Caenorhabditis elegans RRM domain-containing protein (rbm-3.2)

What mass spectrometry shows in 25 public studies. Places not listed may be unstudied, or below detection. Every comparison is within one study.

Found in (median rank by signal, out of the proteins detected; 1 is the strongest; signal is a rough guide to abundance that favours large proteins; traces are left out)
gonad — rank 110 of 2500 (1 study)
young adult — rank 140 of 3000 (2 studies, 36 to 240)
adult worm — rank 130 of 2100 (1 study)
whole worm — rank 110 of 1400 (1 study)
whole organism — rank 220 of 4500 (5 studies, 70 to 1300)
embryo — rank 150 of 1900 (1 study)
whole body — rank 170 of 1200 (5 studies, 33 to 680)
intestine — rank 390 of 2100 (1 study)
whole animal — rank 620 of 4700 (4 studies, 150 to 760)
L4 larva — rank 740 of 1700 (1 study)

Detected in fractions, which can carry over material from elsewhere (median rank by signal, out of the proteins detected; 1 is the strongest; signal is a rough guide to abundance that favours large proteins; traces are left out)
whole-animal lysate, soluble fraction — rank 290 of 4000 (1 study)
larva, soluble fraction — rank 150 of 790 (1 study)
whole animal, polysomes — rank 800 of 2900 (1 study)

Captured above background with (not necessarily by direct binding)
RNA pull-downs from UV-crosslinked young adult Caenorhabditis elegans lysates | gfp::lin-41 mRNA pulldown vs no-target control | 5.9× (n=3)
RNA pull-downs from UV-crosslinked young adult Caenorhabditis elegans lysates | gld-1::gfp mRNA pulldown vs no-target control | 4.5× (n=3)

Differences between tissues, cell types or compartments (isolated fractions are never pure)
Caenorhabditis elegans | gonad vs intestine, single-worm tissue | 4.3× higher (n=6)
Caenorhabditis elegans | gonad vs intestine, tissue pooled from five worms | 2.9× higher (n=4)